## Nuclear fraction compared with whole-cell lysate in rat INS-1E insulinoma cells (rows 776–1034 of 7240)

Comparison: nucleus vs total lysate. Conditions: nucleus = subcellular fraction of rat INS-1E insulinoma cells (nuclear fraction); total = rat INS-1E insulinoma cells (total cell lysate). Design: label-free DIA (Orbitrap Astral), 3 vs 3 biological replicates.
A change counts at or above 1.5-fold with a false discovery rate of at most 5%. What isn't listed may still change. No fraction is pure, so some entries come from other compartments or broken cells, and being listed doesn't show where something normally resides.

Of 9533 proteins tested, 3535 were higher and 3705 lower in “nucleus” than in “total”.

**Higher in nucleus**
Myozenin 3 (Synpo): 11-fold, 3/3 agree, q=4e-07; Peptide deformylase (Pdf): 11-fold, 3/3 agree, q=2e-07; Unconventional myosin-Ic (Myo1c): 11-fold, 3/3 agree, q=4e-07; HEAT repeat-containing protein 1 (Heatr1): 11-fold, 3/3 agree, q=2e-07; Myb/SANT-like DNA-binding domain-containing protein 3 (Msantd3): 11-fold, 3/3 agree, q=2e-06; Chromosome alignment-maintaining phosphoprotein 1 (Champ1): 11-fold, 3/3 agree, q=1e-07; General transcription factor II-I repeat domain-containing protein 1 (Gtf2ird1): 11-fold, 3/3 agree, q=2e-07; A-kinase anchoring protein 17A (Akap17a): 11-fold, 3/3 agree, q=7e-07; RNA binding protein fox-1 homolog 1 (Rbfox1): 11-fold, 3/3 agree, q=4e-05; Microsomal glutathione S-transferase 3 (Mgst3): 11-fold, 3/3 agree, q=2e-07; EFR3 homolog A (Efr3a): 11-fold, 3/3 agree, q=2e-07; Proline rich 14 (Prr14): 11-fold, 3/3 agree, q=5e-07; Nucleolar protein 10 (Nol10): 11-fold, 3/3 agree, q=2e-07; Zinc finger protein 431-like (LOC103690393): 11-fold, 3/3 agree, q=7e-06; Zinc finger protein 950 like 16 (Zfp748-ps3): 11-fold, 3/3 agree, q=2e-06; Kelch-like protein 7 (Klhl7): 11-fold, 3/3 agree, q=4e-07; Protein XRP2 (Rp2): 11-fold, 3/3 agree, q=1e-07; Protein MAK16 homolog (Mak16): 11-fold, 3/3 agree, q=2e-07; Glycerol kinase (Gk): 11-fold, 3/3 agree, q=1e-07; Metaxin-2 (Mtx2): 11-fold, 3/3 agree, q=1e-06.
Serine/threonine-protein kinase PRP4 homolog (Prp4k): 11-fold, 3/3 agree, q=1e-07; Peptidyl-prolyl cis-trans isomerase G (Ppig): 11-fold, 3/3 agree, q=1e-07; SR-related CTD-associated factor 11 (Scaf11): 11-fold, 3/3 agree, q=2e-07; Shroom family member 3 (Shroom3): 11-fold, 3/3 agree, q=2e-07; EBNA1 binding protein 2 (Ebna1bp2): 11-fold, 3/3 agree, q=3e-07; Inhibitor of growth protein (Ing5): 11-fold, 3/3 agree, q=2e-07; Microtubule crosslinking factor 2 (Mtcl2): 11-fold, 3/3 agree, q=6e-07; RING-type E3 ubiquitin transferase (Rnf6): 11-fold, 3/3 agree, q=2e-07; Nucleolar protein 6 (Nol6): 11-fold, 3/3 agree, q=1e-07; dual-specificity kinase (Clk1): 11-fold, 3/3 agree, q=6e-07; Microtubule-associated protein 9 (Map9): 11-fold, 3/3 agree, q=2e-07; Nuclear receptor coactivator 5 (Ncoa5): 11-fold, 3/3 agree, q=1e-07; ATP-dependent RNA helicase (Ddx10): 11-fold, 3/3 agree, q=4e-07; Zinc finger protein 939 (Zfp939): 11-fold, 3/3 agree, q=2e-06; Nucleolar GTP-binding protein 2 (Gnl2): 11-fold, 3/3 agree, q=2e-07; Serine and arginine rich splicing factor 12 (Srsf12): 11-fold, 3/3 agree, q=1e-06; Zinc finger CCHC domain-containing protein 7 (Zcchc7): 11-fold, 3/3 agree, q=3e-07; Arginine and glutamate-rich protein 1 (Arglu1): 11-fold, 3/3 agree, q=2e-07; Histone acetyltransferase KAT6A (Kat6a): 11-fold, 3/3 agree, q=2e-07; PDZ and LIM domain protein 7 (Pdlim7): 11-fold, 3/3 agree, q=2e-07.
ATPase family, AAA domain containing 2B (Atad2b): 11-fold, 3/3 agree, q=2e-07; RGD1311188 protein (Zfp707): 11-fold, 3/3 agree, q=9e-06; Zinc finger protein 950 like 11 (Zfp950l11): 11-fold, 3/3 agree, q=1e-06; Ribosomal oxygenase 1 (Riox1): 11-fold, 3/3 agree, q=2e-07; UTP6 small subunit processome component (Utp6): 11-fold, 3/3 agree, q=4e-07; Structural maintenance of chromosomes protein 6 (Smc6): 11-fold, 3/3 agree, q=8e-07; FLYWCH-type zinc finger 1 (Flywch1): 11-fold, 3/3 agree, q=5e-07; Non-selective voltage-gated ion channel VDAC2 (Vdac2): 10-fold, 3/3 agree, q=2e-07; Calcium uniporter protein (Mcu): 10-fold, 3/3 agree, q=1e-07; Zinc finger protein 687 (Zfp687): 10-fold, 3/3 agree, q=2e-07; Ankyrin repeat and SOCS box-containing 7 (Asb7): 10-fold, 3/3 agree, q=2e-07; RNA-binding protein 34 (Rbm34): 10-fold, 3/3 agree, q=3e-07; Nucleolus and neural progenitor protein (Nepro): 10-fold, 3/3 agree, q=4e-07; LIM domain binding 3 (Ldb3): 10-fold, 3/3 agree, q=3e-07; Fibrinogen silencer-binding protein (Fsbp): 10-fold, 3/3 agree, q=2e-07; Nucleoporin SEH1 (Seh1l): 10-fold, 3/3 agree, q=6e-07; RNA-binding protein 5 (Rbm5): 10-fold, 3/3 agree, q=1e-07; Similar to human chromosome 1 open reading frame 21 (C13h1orf21): 10-fold, 3/3 agree, q=5e-05; Chromobox 3 (Cbx3): 10-fold, 3/3 agree, q=1e-06; Sphingomyelin phosphodiesterase 4 (Smpd4): 10-fold, 3/3 agree, q=3e-07.
Zinc finger protein 865 (Znf865): 10-fold, 3/3 agree, q=3e-07; Ligand dependent nuclear receptor interacting factor 1 (Lrif1): 10-fold, 3/3 agree, q=1e-07; Nuclear pore glycoprotein p62 (Nup62): 10-fold, 3/3 agree, q=2e-05; Refilin A (Rflna): 10-fold, 3/3 agree, q=4e-07; E3 ubiquitin-protein ligase NEURL1B (Neurl1b): 10-fold, 3/3 agree, q=6e-07; Zinc finger protein 280D (Zfp280d): 10-fold, 3/3 agree, q=1e-07; Zinc finger SWIM-type containing 9 (Zswim9): 10-fold, 3/3 agree, q=8e-07; Protein SCAI (Scai): 10-fold, 3/3 agree, q=2e-07; Non-structural maintenance of chromosomes element 4 (Nsmce4a): 10-fold, 3/3 agree, q=2e-07; Zinc finger protein 354A (Znf354a): 10-fold, 3/3 agree, q=4e-06; Zinc finger protein 418 (ZNF418): 10-fold, 3/3 agree, q=0.0003; Scribble planar cell polarity protein (Scrib): 10-fold, 3/3 agree, q=1e-07; BEN domain containing 7 (Bend7): 10-fold, 3/3 agree, q=1e-07; SRC kinase signaling inhibitor 1 (Srcin1): 10-fold, 3/3 agree, q=1e-07; Zinc finger protein 120 (Zfp120): 10-fold, 3/3 agree, q=7e-06; Coiled-coil domain containing 71-like (Ccdc71l): 10-fold, 3/3 agree, q=1e-06; RNA helicase (Ddx23): 10-fold, 3/3 agree, q=5e-07; Scm-like with four mbt domains 2 (Sfmbt2): 10-fold, 3/3 agree, q=2e-07; Zinc finger protein 445 (Zfp445): 10-fold, 3/3 agree, q=6e-07; Activator of basal transcription 1 (Abt1): 10-fold, 3/3 agree, q=1e-07.
Ribosome biogenesis protein NSA2 homolog (Nsa2): 10-fold, 3/3 agree, q=2e-07; Lamin B2 (Lmnb2): 10-fold, 3/3 agree, q=2e-07; Nucleolar protein 58 (Nop58): 10-fold, 3/3 agree, q=4e-07; Zinc finger protein 106 (Zfp106): 10-fold, 3/3 agree, q=4e-07; Nucleoporin NDC1 (Ndc1): 10-fold, 3/3 agree, q=4e-07; Serine/arginine-rich splicing factor 2 (Srsf2): 10-fold, 3/3 agree, q=1e-07; Zinc finger protein 446 (Zfp446): 10-fold, 3/3 agree, q=3e-07; Zinc finger protein 431-like (ENSRNOG00000068622): 10-fold, 3/3 agree, q=9e-06; SET binding protein 1 (Setbp1): 10-fold, 3/3 agree, q=3e-07; TATA box-binding protein-associated factor, RNA polymerase I, subunit C (Taf1c): 10-fold, 3/3 agree, q=3e-06; Active regulator of SIRT1 (Rps19bp1): 10-fold, 3/3 agree, q=2e-07; AT hook containing transcription factor 1 (Ahctf1): 10-fold, 3/3 agree, q=3e-07; Hyaluronan and proteoglycan link protein 4 (Hapln4): 10-fold, 3/3 agree, q=2e-07; RING-type E3 ubiquitin transferase (Trim24): 9.9-fold, 3/3 agree, q=3e-07; Regulator of microtubule dynamics protein 3 (Rmdn3): 9.9-fold, 3/3 agree, q=1e-07; Zinc finger protein 532 (Zfp532): 9.9-fold, 3/3 agree, q=1e-07; Zinc finger protein 276 (Zfp276): 9.9-fold, 3/3 agree, q=2e-07; mRNA export factor (Rae1): 9.9-fold, 3/3 agree, q=1e-07; One cut homeobox 2 (Onecut2): 9.9-fold, 3/3 agree, q=4e-07; Zinc finger protein 780B, pseudogene 1 (Zfp780b-ps1): 9.8-fold, 3/3 agree, q=1e-06.
Tudor-interacting repair regulator protein (Nudt16l1): 9.8-fold, 3/3 agree, q=1e-07; RNA/RNP complex-1-interacting phosphatase (Dusp11): 9.8-fold, 3/3 agree, q=2e-07; Ciliary rootlet coiled-coil, rootletin (Crocc): 9.8-fold, 3/3 agree, q=2e-07; Cell cycle and apoptosis regulator 2 (Ccar2): 9.8-fold, 3/3 agree, q=1e-07; Lysine-specific demethylase PHF2 (Phf2): 9.8-fold, 3/3 agree, q=3e-07; Zinc finger protein 219 (Zfp219): 9.8-fold, 3/3 agree, q=2e-07; DNA-binding protein SATB (Satb1): 9.8-fold, 3/3 agree, q=1e-06; Contactin-3 (Cntn3): 9.8-fold, 3/3 agree, q=3e-07; Calcium uptake protein 3, mitochondrial (Micu3): 9.8-fold, 3/3 agree, q=1e-07; YTH domain-containing protein 1 (Ythdc1): 9.7-fold, 3/3 agree, q=2e-07; Centromere protein U (Cenpu): 9.7-fold, 3/3 agree, q=2e-06; Zinc finger protein 593 (Zfp593): 9.7-fold, 3/3 agree, q=3e-06; Origin recognition complex subunit 1 (Orc1): 9.7-fold, 3/3 agree, q=2e-07; Zinc finger protein 964 (Zfp964): 9.7-fold, 3/3 agree, q=9e-05; Mitochondrial import receptor subunit TOM40B (Tomm40l): 9.7-fold, 3/3 agree, q=2e-07; Translocase of outer mitochondrial membrane 40 (Tomm40): 9.7-fold, 3/3 agree, q=2e-07; Histone-lysine N-methyltransferase, H3 lysine-79 specific (Dot1l): 9.7-fold, 3/3 agree, q=2e-07; Histone-lysine N-methyltransferase EZH2 (Ezh2): 9.7-fold, 3/3 agree, q=7e-07; Double-stranded RNA-specific adenosine deaminase (Adar): 9.7-fold, 3/3 agree, q=2e-07; Zinc finger protein 709-like (LOC102546572): 9.7-fold, 3/3 agree, q=1e-06.
Zinc finger protein 59-like (LOC102553760): 9.7-fold, 3/3 agree, q=2e-05; Heterogeneous nuclear ribonucleoprotein H2 (Hnrnph1): 9.6-fold, 3/3 agree, q=2e-07; Nucleoporin NUP42 (Nup42): 9.6-fold, 3/3 agree, q=2e-07; Cytochrome b (Mt-cyb): 9.6-fold, 3/3 agree, q=1e-06; Spectrin beta chain (Sptb): 9.6-fold, 3/3 agree, q=1e-07; BCL6 co-repressor-like 1 (Bcorl1): 9.6-fold, 3/3 agree, q=3e-07; Zinc finger protein 431-like (LOC103693502): 9.6-fold, 3/3 agree, q=3e-06; Zinc finger translocation associated (Zfta): 9.6-fold, 3/3 agree, q=2e-07.

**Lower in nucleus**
Stress-induced-phosphoprotein 1 (Stip1): 19-fold, 3/3 agree, q=1e-07; Mitogen-activated protein kinase 14 (Mapk14): 19-fold, 3/3 agree, q=1e-07; UBX domain-containing protein 1 (Ubxn1): 19-fold, 3/3 agree, q=6e-07; Pirin (Pir): 19-fold, 3/3 agree, q=2e-07; N-acetyl-D-glucosamine kinase (Nagk): 19-fold, 3/3 agree, q=4e-05; NEDD8-activating enzyme E1 regulatory subunit (Nae1): 19-fold, 3/3 agree, q=3e-06; Cullin-associated NEDD8-dissociated protein 2 (Cand2): 19-fold, 3/3 agree, q=1e-07; Aflatoxin B1 aldehyde reductase member 2 (Akr7a2): 19-fold, 3/3 agree, q=1e-07; S-adenosylmethionine synthase isoform type-2 (Mat2a): 19-fold, 3/3 agree, q=1e-07; Glutathione S-transferase Mu 4 (Gstm4): 19-fold, 2/2 agree, q=4e-07; Argininosuccinate synthase (Ass1): 19-fold, 2/2 agree, q=0.001; ATP-dependent 6-phosphofructokinase, liver type (Pfkl): 19-fold, 3/3 agree, q=1e-07; TBC1 domain family member 13 (Tbc1d13): 19-fold, 3/3 agree, q=3e-07; ATP-dependent 6-phosphofructokinase, platelet type (Pfkp): 19-fold, 3/3 agree, q=1e-07; Ubiquitin carboxyl-terminal hydrolase (Usp14): 19-fold, 3/3 agree, q=1e-07; Calcyclin-binding protein (Cacybp): 19-fold, 3/3 agree, q=1e-05; ADP-ribosylation factor-like protein 3 (Arl3): 19-fold, 3/3 agree, q=4e-07; non-specific serine/threonine protein kinase (Stk26): 19-fold, 3/3 agree, q=8e-06; Ubiquitin-like modifier-activating enzyme 6 (Uba6): 19-fold, 3/3 agree, q=2e-07; Bifunctional 3'-phosphoadenosine 5'-phosphosulfate synthase 1 (Papss1): 19-fold, 3/3 agree, q=3e-07; Argininosuccinate lyase (Asl): 19-fold, 3/3 agree, q=1e-07; ATP-dependent 6-phosphofructokinase (Pfkm): 18-fold, 3/3 agree, q=5e-07; Carboxymethylenebutenolidase homolog (Cmbl): 18-fold, 3/3 agree, q=2e-05; threonine--tRNA ligase (Tars1): 18-fold, 3/3 agree, q=1e-07; UDP-glucose 6-dehydrogenase (Ugdh): 18-fold, 3/3 agree, q=1e-07.
GTP-binding protein REM 2 (Rem2): 18-fold, 3/3 agree, q=1e-07; Sorcin (Sri): 18-fold, 3/3 agree, q=1e-06; Immunity-related GTPase Q (Irgq): 18-fold, 3/3 agree, q=8e-07; DNA replication complex GINS protein PSF3 (Gins3): 18-fold, 2/2 agree, q=0.0006; tRNA (guanine-N(7)-)-methyltransferase (Mettl1): 18-fold, 3/3 agree, q=6e-07; Cytosolic arginine sensor for mTORC1 subunit 2 (Castor2): 18-fold, 2/2 agree, q=2e-06; Hydroxymethylglutaryl-CoA synthase, cytoplasmic (Hmgcs1): 18-fold, 3/3 agree, q=3e-07; Aldo-keto reductase family 1, member C12 (Akr1c12): 18-fold, 3/3 agree, q=6e-06; 3'-phosphoadenosine 5'-phosphosulfate synthase 2 (Papss2): 18-fold, 2/2 agree, q=0.0002; Queuosine 5'-phosphate N-glycosylase/hydrolase (Qng1): 18-fold, 3/3 agree, q=1e-07; Peptidyl-prolyl cis-trans isomerase FKBP4 (Fkbp4): 18-fold, 3/3 agree, q=1e-07; Dual specificity mitogen-activated protein kinase kinase 1 (Map2k1): 18-fold, 3/3 agree, q=2e-07; Protein phosphatase methylesterase 1 (Ppme1): 18-fold, 3/3 agree, q=4e-06; Profilin-2 (Pfn2): 18-fold, 3/3 agree, q=7e-06; Stathmin (Stmn1): 18-fold, 3/3 agree, q=4e-06; Ubiquitin-conjugating enzyme E2 D2 (Ube2d2): 18-fold, 2/2 agree, q=4e-06; Copper chaperone for superoxide dismutase (Ccs): 18-fold, 3/3 agree, q=1e-06; D-aminoacyl-tRNA deacylase (Dtd1): 18-fold, 3/3 agree, q=3e-07; Thioredoxin (Txn): 18-fold, 3/3 agree, q=5e-07; Eukaryotic translation initiation factor 1 (Eif1): 18-fold, 3/3 agree, q=3e-06; Ubiquitin-conjugating enzyme E2 D3 (Ube2d3): 18-fold, 3/3 agree, q=2e-07; TIP41-like protein (Tiprl): 18-fold, 3/3 agree, q=3e-06; COP9 signalosome subunit 7B (Cops7b): 17-fold, 3/3 agree, q=3e-07; Protein kinase C beta type (Prkcb): 17-fold, 3/3 agree, q=2e-07; Nardilysin (Nrdc): 17-fold, 3/3 agree, q=1e-07.
CYFIP related Rac1 interactor B (Cyrib): 17-fold, 3/3 agree, q=1e-07; Protein kinase C alpha type (Prkca): 17-fold, 3/3 agree, q=2e-06; Geranylgeranyl transferase type-2 subunit beta (Rabggtb): 17-fold, 3/3 agree, q=1e-07; Eukaryotic translation initiation factor 1B (Eif1b): 17-fold, 3/3 agree, q=4e-05; ATP-citrate synthase (Acly): 17-fold, 3/3 agree, q=2e-07; Ubiquitin carboxyl-terminal hydrolase (Usp5): 17-fold, 3/3 agree, q=4e-07; Serine/threonine-protein kinase 32C (Stk32c): 17-fold, 3/3 agree, q=1e-05; ADP-ribosylhydrolase ARH3 (Adprs): 17-fold, 3/3 agree, q=2e-06; Maleylacetoacetate isomerase (Gstz1): 17-fold, 3/3 agree, q=1e-06; Aspartyl aminopeptidase (Dnpep): 17-fold, 3/3 agree, q=1e-07; BRO1 domain-containing protein BROX (Brox): 17-fold, 3/3 agree, q=4e-06; Hexosaminidase D (Hexd): 17-fold, 3/3 agree, q=2e-05; Copine 3 (Cpne3): 17-fold, 3/3 agree, q=3e-07; Protein prenyltransferase alpha subunit repeat containing 1 (Ptar1): 17-fold, 3/3 agree, q=1e-07; NEDD8-activating enzyme E1 catalytic subunit (Uba3): 17-fold, 3/3 agree, q=1e-07; Phosphoacetylglucosamine mutase (Pgm3): 17-fold, 3/3 agree, q=5e-05; Coiled-coil domain-containing protein 43 (Ccdc43): 17-fold, 2/2 agree, q=0.002; non-specific serine/threonine protein kinase (Mapkapk2): 17-fold, 3/3 agree, q=3e-06; Riboflavin kinase (Rfk): 17-fold, 3/3 agree, q=7e-06; Crystallin zeta like 1 (Cryzl1): 17-fold, 3/3 agree, q=1e-07; MYG1 exonuclease (Myg1): 17-fold, 3/3 agree, q=5e-07; Hepatoma-derived growth factor (Hdgf): 17-fold, 3/3 agree, q=1e-06; Histidine--tRNA ligase, cytoplasmic (Hars1): 17-fold, 3/3 agree, q=1e-07; Pyridoxal kinase (Pdxk): 16-fold, 3/3 agree, q=4e-06; Uracil phosphoribosyltransferase homolog (Uprt): 16-fold, 3/3 agree, q=6e-06.
Secretagogin (Scgn): 16-fold, 3/3 agree, q=3e-06; EKC/KEOPS complex subunit TPRKB (Tprkb): 16-fold, 3/3 agree, q=1e-07; Calcium/calmodulin-dependent protein kinase type IV (Camk4): 16-fold, 3/3 agree, q=1e-07; Zn regulated GTPase metalloprotein activator 1A (Zng1a): 16-fold, 3/3 agree, q=2e-07; N-acetyltaurine hydrolase (Pter): 16-fold, 2/2 agree, q=0.0003; BolA-like protein 2 (Bola2): 16-fold, 3/3 agree, q=0.0002; Serine racemase (Srr): 16-fold, 2/2 agree, q=0.001; Calpastatin (Cast): 16-fold, 3/3 agree, q=2e-06; Prostaglandin E synthase 3 (Ptges3): 16-fold, 3/3 agree, q=7e-07; Pyrroline-5-carboxylate reductase 3 (Pycr3): 16-fold, 3/3 agree, q=4e-07; Peroxiredoxin-2 (Prdx2): 16-fold, 3/3 agree, q=7e-07; Proteasome subunit beta (Psmb5): 16-fold, 3/3 agree, q=1e-07; Transcription elongation factor A like 3 (Tceal6): 16-fold, 2/2 agree, q=5e-07; Ubiquitin-conjugating enzyme E2 Z (Ube2z): 16-fold, 3/3 agree, q=8e-07; LIM and SH3 domain protein 1 (Lasp1): 16-fold, 3/3 agree, q=1e-06; tRNA N6-adenosine threonylcarbamoyltransferase (Osgep): 16-fold, 2/2 agree, q=5e-05; non-specific serine/threonine protein kinase (Slk): 16-fold, 3/3 agree, q=1e-06; BolA family member 2 (AABR07034928.1): 16-fold, 2/2 agree, q=0.0003; Ubiquitin-fold modifier-conjugating enzyme 1 (Ufc1): 16-fold, 3/3 agree, q=7e-07; Choline/ethanolamine kinase (Chkb): 16-fold, 3/3 agree, q=2e-05; Pachytene checkpoint protein 2 homolog (Trip13): 16-fold, 3/3 agree, q=1e-07; Adaptor protein, phosphotyrosine interacting with PH domain and leucine zipper 1 (Appl1): 16-fold, 3/3 agree, q=1e-07; Myotrophin (Mtpn): 16-fold, 3/3 agree, q=6e-07; Protein phosphatase 1 regulatory subunit 7 (Ppp1r7): 16-fold, 3/3 agree, q=3e-07; Sorting nexin (Snx6): 16-fold, 3/3 agree, q=2e-07.
Tetratricopeptide repeat protein 9C (Ttc9c): 15-fold, 3/3 agree, q=3e-06; Phosphoserine aminotransferase (Psat1): 15-fold, 3/3 agree, q=2e-07; Translin-associated protein X (Tsnax): 15-fold, 3/3 agree, q=1e-07; Alpha-1,4 glucan phosphorylase (Pygb): 15-fold, 3/3 agree, q=2e-07; Vesicle amine transport 1-like (Vat1l): 15-fold, 3/3 agree, q=7e-07; Secernin-1 (Scrn1): 15-fold, 2/2 agree, q=7e-05; Developmentally-regulated GTP-binding protein 2 (Drg2): 15-fold, 3/3 agree, q=2e-07; Ubiquitin carboxyl-terminal hydrolase 47 (Usp47): 15-fold, 3/3 agree, q=1e-07; Peroxiredoxin-6 (Prdx6): 15-fold, 3/3 agree, q=2e-06; Protein arginine N-methyltransferase 3 (Prmt3): 15-fold, 3/3 agree, q=6e-07; Pseudouridylate synthase 7 homolog (Pus7): 15-fold, 3/3 agree, q=1e-07; Acylamino-acid-releasing enzyme (Apeh): 15-fold, 3/3 agree, q=2e-07; Protein transport protein Sec31A (Sec31a): 15-fold, 3/3 agree, q=7e-07; Bleomycin hydrolase (Blmh): 15-fold, 3/3 agree, q=3e-07; Insulin-degrading enzyme (Ide): 15-fold, 3/3 agree, q=1e-07; Nuclear ubiquitous casein and cyclin-dependent kinase substrate 1 (Nucks1): 15-fold, 3/3 agree, q=1e-06; Cytosolic purine 5'-nucleotidase (Nt5c2): 15-fold, 3/3 agree, q=6e-07; Sorting nexin 12 (Snx12): 15-fold, 3/3 agree, q=3e-06; Protein kinase C and casein kinase substrate in neurons 2 protein (Pacsin2): 15-fold, 3/3 agree, q=2e-07; 6-phosphofructo-2-kinase/fructose-2,6-bisphosphatase 2 (Pfkfb2): 15-fold, 3/3 agree, q=2e-06; Mitochondrial import receptor subunit TOM34 (Tomm34): 15-fold, 3/3 agree, q=7e-06; Tyrosine-protein phosphatase non-receptor type 11 (Ptpn11): 15-fold, 3/3 agree, q=1e-07; Glycerol-3-phosphate dehydrogenase (Gpd1l): 15-fold, 3/3 agree, q=3e-06; Myc box-dependent-interacting protein 1 (Bin1): 15-fold, 3/3 agree, q=9e-06; Geranylgeranyl transferase type-2 subunit alpha (Rabggta): 14-fold, 2/2 agree, q=0.003.
Delta-aminolevulinic acid dehydratase (Alad): 14-fold, 2/2 agree, q=4e-06; (E3-independent) E2 ubiquitin-conjugating enzyme (Ube2o): 14-fold, 3/3 agree, q=1e-07; Fibronectin type III and SPRY domain containing 1-like (Fsd1l): 14-fold, 3/3 agree, q=2e-07.

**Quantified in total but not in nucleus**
Transmembrane protein 128 (Tmem128): 3/3 replicates; Protein kinase C zeta type (Prkcz): 3/3 replicates; Ubiquinol-cytochrome-c reductase complex assembly factor 3 (Uqcc3): 3/3 replicates.